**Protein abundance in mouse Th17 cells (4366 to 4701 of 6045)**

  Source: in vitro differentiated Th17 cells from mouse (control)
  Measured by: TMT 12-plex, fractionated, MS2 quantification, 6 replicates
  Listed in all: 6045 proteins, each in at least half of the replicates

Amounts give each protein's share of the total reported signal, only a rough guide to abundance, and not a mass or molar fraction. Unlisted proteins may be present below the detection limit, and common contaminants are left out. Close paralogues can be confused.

Gigyf1: 43 ppm; Klhl9: 43 ppm; Eif2b1: 43 ppm; Strn4: 43 ppm; Nck2: 43 ppm; Lsr: 43 ppm; Zbtb7a: 43 ppm; Isg15: 43 ppm; Elf1: 43 ppm; Suv39h2: 43 ppm.
Bclaf3: 43 ppm; Jak1: 43 ppm; Thg1l: 43 ppm; Kifap3: 43 ppm; Fto: 43 ppm; Gzmc: 43 ppm; Kdm4c: 43 ppm; Atp9b: 43 ppm; Mtfr1l: 43 ppm; Plpbp: 43 ppm.
Knstrn: 43 ppm; Fkbp2: 43 ppm; Nrbp1: 43 ppm; Txnl4a: 43 ppm; Pold4: 43 ppm; Slc6a6: 43 ppm; Anxa3: 43 ppm; Cenpt: 43 ppm; Sla: 43 ppm; LRWD1: 43 ppm.
Ocrl: 43 ppm; Akr1c13: 43 ppm; Aspscr1: 43 ppm; Ubl5: 43 ppm; Aamdc: 43 ppm; Abca2: 43 ppm; Bri3bp: 43 ppm; Lmf2: 43 ppm; Arl3: 43 ppm; Dcaf7: 42 ppm.
Atg5: 42 ppm; Ankrd54: 42 ppm; Slc25a17: 42 ppm; Suds3: 42 ppm; Il12rb1: 42 ppm; Rnf25: 42 ppm; Gcfc2: 42 ppm; Mrpl27: 42 ppm; Prr11: 42 ppm; Swi5: 42 ppm.
Wdr7: 42 ppm; Zc3h7a: 42 ppm; Lrrc8a: 42 ppm; Ppp4c: 42 ppm; Med28: 42 ppm; Rpap1: 42 ppm; Aldh9a1: 42 ppm; Mrpl42: 42 ppm; Tprg1l: 42 ppm; Ddx11: 42 ppm.
Nsmce1: 42 ppm; Map7: 42 ppm; Dcxr: 42 ppm; Gmeb1: 42 ppm; Atrip: 42 ppm; Plscr1: 42 ppm; Arfgef2: 42 ppm; Mrpl51: 42 ppm; Ercc4: 42 ppm; Ctsw: 42 ppm.
Ap4m1: 42 ppm; Wac: 42 ppm; Lipa: 42 ppm; Zbtb1: 42 ppm; Polr2c: 42 ppm; Unc119: 42 ppm; Il17ra: 42 ppm; Psmd10: 42 ppm; Rasal1: 42 ppm; Tapt1: 42 ppm.
Slc30a7: 42 ppm; Prkd2: 42 ppm; Ubl7: 42 ppm; Vav3: 42 ppm; Tubb5: 42 ppm; Hdac3: 42 ppm; Fam234a: 41 ppm; Trmt10c: 41 ppm; Cnot7: 41 ppm; Fyttd1: 41 ppm.
Scamp1: 41 ppm; Lsm11: 41 ppm; Rbm45: 41 ppm; Lamp1: 41 ppm; Ascc2: 41 ppm; Mpg: 41 ppm; Dennd2d: 41 ppm; Rab43: 41 ppm; Pak1ip1: 41 ppm; Bfar: 41 ppm.
Ubc: 41 ppm; Fig4: 41 ppm; Txndc5: 41 ppm; Itprid2: 41 ppm; Mllt3: 41 ppm; Rnaseh2a: 41 ppm; Pus3: 41 ppm; Ears2: 41 ppm; Qpctl: 41 ppm; Ptk7: 41 ppm.
Rragc: 41 ppm; Gpr107: 41 ppm; Acot8: 41 ppm; Gyg: 41 ppm; Lin7c: 41 ppm; Mboat7: 41 ppm; Dcaf5: 41 ppm; Armcx3: 41 ppm; Poglut3: 41 ppm; Ciz1: 41 ppm.
Smyd3: 41 ppm; Rfx5: 41 ppm; AU019823: 41 ppm; Mvd: 40 ppm; Prmt3: 40 ppm; Mon1b: 40 ppm; Gap43: 40 ppm; Pbxip1: 40 ppm; Mcph1: 40 ppm; Bmi1: 40 ppm.
Fam76a: 40 ppm; Polr1c: 40 ppm; Bbx: 40 ppm; Marcks: 40 ppm; Tipin: 40 ppm; Ccdc186: 40 ppm; Gale: 40 ppm; Sirt2: 40 ppm; Bud13: 40 ppm; Tbl1xr1: 40 ppm.
Shfl: 40 ppm; Vps41: 40 ppm; Cpap: 40 ppm; Atg16l1: 40 ppm; Niban2: 40 ppm; Gcdh: 40 ppm; Ttc19: 40 ppm; Dnajc16: 40 ppm; Cox7b: 40 ppm; Arsb: 40 ppm.
Fastk: 40 ppm; Esco1: 40 ppm; Arf4: 40 ppm; Raf1: 40 ppm; Mrps17: 40 ppm; Mcrs1: 40 ppm; Nemp1: 40 ppm; Haus2: 40 ppm; Acsf2: 40 ppm; Atad2b: 40 ppm.
Cir1: 40 ppm; Haus8: 40 ppm; Stk38l: 40 ppm; Nenf: 40 ppm; Ube2g1: 40 ppm; Ptrhd1: 40 ppm; Ciao3: 40 ppm; Chd1l: 40 ppm; Nebl: 40 ppm; Rsl24d1: 40 ppm.
Irf2bp1: 40 ppm; Epc1: 40 ppm; Rmnd1: 40 ppm; Bicral: 39 ppm; Pex5: 39 ppm; Med7: 39 ppm; Nkap: 39 ppm; Znhit6: 39 ppm; Sh3bgrl: 39 ppm; Topors: 39 ppm.
Tomm20: 39 ppm; Uros: 39 ppm; Rdh12: 39 ppm; Ip6k1: 39 ppm; Vldlr: 39 ppm; Slc25a15: 39 ppm; Itgb3bp: 39 ppm; Slc4a2: 39 ppm; Edem2: 39 ppm; Xylt2: 39 ppm.
Isg20l2: 39 ppm; Mfn1: 39 ppm; Sec24d: 39 ppm; Cdc34: 39 ppm; Sqor: 39 ppm; Ccna2: 39 ppm; Dph2: 39 ppm; Fam169b: 39 ppm; Lsm14b: 39 ppm; Plekha1: 39 ppm.
Coasy: 39 ppm; Supt4h1a: 39 ppm; Dctpp1: 39 ppm; Leng8: 39 ppm; Bltp3b: 39 ppm; Adi1: 39 ppm; Stk26: 39 ppm; B4galt1: 39 ppm; Card11: 39 ppm; Zmat3: 39 ppm.
Usp6nl: 39 ppm; Iba57: 39 ppm; Ppp1cc: 39 ppm; Nip7: 39 ppm; Znf706: 39 ppm; Gsk3b: 39 ppm; Polr2i: 39 ppm; Htra2: 39 ppm; Pex11b: 39 ppm; Nmnat1: 38 ppm.
Camsap1: 38 ppm; Traf3: 38 ppm; Rnaseh2c: 38 ppm; Kif1c: 38 ppm; Alg9: 38 ppm; Akap11: 38 ppm; Lin37: 38 ppm; Carkd: 38 ppm; Cxxc1: 38 ppm; Icam2: 38 ppm.
Ddx19b: 38 ppm; Dcaf10: 38 ppm; Tbp: 38 ppm; Hexim1: 38 ppm; Nme6: 38 ppm; Mob3a: 38 ppm; Tab1: 38 ppm; Asap1: 38 ppm; Anapc4: 38 ppm; Lrch3: 38 ppm.
Ampd3: 38 ppm; Uba5: 38 ppm; Atp11a: 38 ppm; Clec2d: 38 ppm; Phkb: 38 ppm; 0610012G03Rik: 38 ppm; Ptms: 38 ppm; H2-Ab1: 38 ppm; Prmt7: 38 ppm; Optn: 38 ppm.
Tacc2: 38 ppm; Comtd1: 38 ppm; Znf24: 38 ppm; Cnnm4: 38 ppm; Aen: 38 ppm; Ggh: 38 ppm; Nit1: 38 ppm; Slirp: 38 ppm; Ccdc43: 38 ppm; Vamp3: 38 ppm.
Prcp: 37 ppm; Prpf39: 37 ppm; Eeig1: 37 ppm; Armc6: 37 ppm; Man2b2: 37 ppm; Znf830: 37 ppm; Hsd17b13: 37 ppm; Slx4: 37 ppm; Ebp: 37 ppm; Abtb2: 37 ppm.
Sepsecs: 37 ppm; Rab23: 37 ppm; Avl9: 37 ppm; Cetn2: 37 ppm; Ptbp3: 37 ppm; Erlec1: 37 ppm; Polr2m: 37 ppm; Txlng: 37 ppm; Sfr1: 37 ppm; Arpc1a: 37 ppm.
Rab7l1: 37 ppm; Sh2d2a: 37 ppm; Vps13d: 37 ppm; Kifbp: 37 ppm; Mrpl48: 37 ppm; Zc3h8: 37 ppm; Cdc6: 37 ppm; Mrps10: 37 ppm; Vrk3: 37 ppm; Vezt: 37 ppm.
Xxylt1: 37 ppm; Cbx2: 37 ppm; Cebpg: 37 ppm; Trmt6: 37 ppm; mt-Nd2: 37 ppm; Stat4: 37 ppm; Epc2: 37 ppm; Sirt1: 37 ppm; Rad51c: 36 ppm; Mpst: 36 ppm.
Pnkd: 36 ppm; Dhcr7: 36 ppm; Rab22a: 36 ppm; Alas1: 36 ppm; Fam160a2: 36 ppm; Zbtb14: 36 ppm; Otud6b: 36 ppm; Kct2: 36 ppm; Rbm33: 36 ppm; Tmppe: 36 ppm.
Rnf10: 36 ppm; Rrp7a: 36 ppm; Timm17b: 36 ppm; Sos2: 36 ppm; Zbtb17: 36 ppm; Rai14: 36 ppm; Adat2: 36 ppm; Hscb: 36 ppm; Vav2: 36 ppm; Gmeb2: 36 ppm.
Pter: 36 ppm; Med27: 36 ppm; Rcor2: 36 ppm; Slc25a36: 36 ppm; Nacc1: 36 ppm; Maff: 36 ppm; Cenatac: 36 ppm; Cwf19l1: 36 ppm; Ing2: 36 ppm; Ppox: 36 ppm.
Kiaa2013: 36 ppm; Trmt2b: 36 ppm; Degs1: 36 ppm; Fbxl18: 36 ppm; Mapkbp1: 36 ppm; Cdkal1: 36 ppm.